# Protein argonaute-4 (AGO4) in Homo sapiens [Q9HCK5]

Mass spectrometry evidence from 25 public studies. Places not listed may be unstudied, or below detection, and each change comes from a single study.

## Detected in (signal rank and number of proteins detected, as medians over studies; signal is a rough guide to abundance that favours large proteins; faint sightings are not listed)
fibroblasts (Homo sapiens with Murine respirovirus); rank 1800 of 7300 (1 study)
fibroblasts; rank 2100 of 7000 (2 studies, 1800 to 2400)
SK-MEL-239 cells; rank 1800 of 4700 (1 study)
appendix; rank 1200 of 2000 (1 study)
endometrium; rank 1800 of 4000 (1 study)
ovary; rank 1500 of 2300 (1 study)
fibroblasts (Homo sapiens with Human betaherpesvirus 5); rank 2800 of 6900 (1 study)
breast tumor; rank 2300 of 4600 (1 study)
HFFF-TERT fibroblasts (Homo sapiens with Human betaherpesvirus 5); rank 3000 of 7000 (2 studies)
frontal cortex; rank 2200 of 3700 (1 study)
urinary bladder; rank 2500 of 4600 (1 study)
THP-1 macrophages; rank 3100 of 7100 (1 study)
blood neutrophils; rank 2500 of 4300 (5 studies, 1800 to 3000)
THP-1 macrophages (Homo sapiens with Vaccinia virus); rank 3300 of 7200 (1 study)
temporal lobe; rank 2400 of 3800 (1 study)
HFFF-TERT fibroblasts (Homo sapiens with human cytomegalovirus); rank 3300 of 7300 (1 study)
parietal cortex; rank 2400 of 3700 (1 study)
left ventricle; rank 3400 of 6700 (2 studies, 3100 to 3700)
bronchoalveolar lavage fluid; rank 2900 of 4600 (1 study)
HFFF-TERT fibroblasts; rank 3600 of 6900 (2 studies, 2700 to 4400)
HFFF-TERT fibroblasts (Homo sapiens with Vaccinia virus); rank 3700 of 6900 (2 studies, 2800 to 4500)
HFFF2 cells; rank 3600 of 6700 (1 study)
BE(2)-C cells; rank 4200 of 7400 (1 study)
urothelial cells; rank 4300 of 7500 (1 study)
urothelial cells (Homo sapiens with BK polyomavirus); rank 4400 of 7500 (1 study)
renal proximal tubular epithelial cells; rank 5100 of 7500 (1 study)
renal proximal tubular epithelial cells (Homo sapiens with BK polyomavirus); rank 5100 of 7500 (1 study)

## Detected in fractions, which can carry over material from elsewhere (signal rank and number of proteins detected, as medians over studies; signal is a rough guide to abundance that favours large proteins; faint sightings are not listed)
fibroblasts, organelles (Homo sapiens with Murine respirovirus); rank 1900 of 6700 (1 study)

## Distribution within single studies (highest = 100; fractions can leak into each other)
HCC1187 cells 100, HCC1569 cells 70, HCC1937 cells 68, BT-549 cells 65, down to LCC2 cells 49
COG-LL-355h cells 100, COG-LL-402h cells 93, P30-OHKUBO cells 88, TMD5 cells 88, down to RPMI-8402 cells 29

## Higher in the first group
cortical organoids (IDMA medium) vs undifferentiated iPSCs, in 10-week cortical organoids differentiated from human induced pluripotent stem cells vs human induced pluripotent stem cells (UCLiOO017-A-1 line): quantified only in IDMA organoid (n=3)

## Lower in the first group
EBV infection (2 days) vs uninfected, in primary B cells isolated from human peripheral blood and cultured: 1.4× (n=3)
EBV infection (4 days) vs uninfected, in primary B cells isolated from human peripheral blood and cultured: 2.2× (n=3)
EBV infection (7 days) vs uninfected, in primary B cells isolated from human peripheral blood and cultured: 2.2× (n=3)
EBV infection (14 days) vs uninfected, in primary B cells isolated from human peripheral blood and cultured: 2.1× (n=3)
EBV infection (28 days) vs uninfected, in primary B cells isolated from human peripheral blood and cultured: 2.2× (n=3)